# Dmel\CG2794 – Carbohydrate kinase PfkB domain-containing protein in Drosophila melanogaster

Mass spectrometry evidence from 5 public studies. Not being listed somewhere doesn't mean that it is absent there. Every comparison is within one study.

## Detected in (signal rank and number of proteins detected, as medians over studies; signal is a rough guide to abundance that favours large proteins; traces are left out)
- testis	rank 1900 of 5700 (1 study)
- larva	rank 2400 of 5000 (1 study)
- S2R+ cells	rank 2600 of 4200 (1 study)
- prepupa	rank 3700 of 6900 (1 study)

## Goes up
- P. entomophila infection (16 h) vs uninfected, in dissected guts of adult female Drosophila melanogaster: 1.9× (n=5)

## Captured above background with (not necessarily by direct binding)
- Hrp48-GFP pull-down vs GFP alone, in anti-GFP pull-downs from ovaries of transgenic Drosophila melanogaster flies: quantified only in Hrp48 (n=3)
- Nanos-GFP pull-down vs GFP alone, in anti-GFP pull-downs from ovaries of transgenic Drosophila melanogaster flies: quantified only in Nanos (n=3)